## PRPSAP2 – Phosphoribosyl pyrophosphate synthase-associated protein 2, Gallus gallus [Q5ZL26]

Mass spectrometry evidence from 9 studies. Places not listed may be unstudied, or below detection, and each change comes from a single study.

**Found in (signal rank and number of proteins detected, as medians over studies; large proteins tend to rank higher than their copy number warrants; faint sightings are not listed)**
midbrain: #660 of 5800 (1 study)
DT40 cells: #810 of 5100 (2 studies, 660 to 960)
DF-1 cells (Gallus gallus with Infectious bursal disease virus): #660 of 2900 (1 study)
DF-1 cells: #680 of 2800 (1 study)
brain: #1200 of 6300 (1 study)
chondrogenic micromass culture: #1400 of 5900 (1 study)
bursa of Fabricius (Gallus gallus with Reticuloendotheliosis virus): #2600 of 5600 (1 study)
liver: #2800 of 5300 (1 study)

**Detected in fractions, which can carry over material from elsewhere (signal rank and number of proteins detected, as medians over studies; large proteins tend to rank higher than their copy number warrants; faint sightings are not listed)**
pectoralis major muscle, sarcoplasmic reticulum: #220 of 1700 (1 study)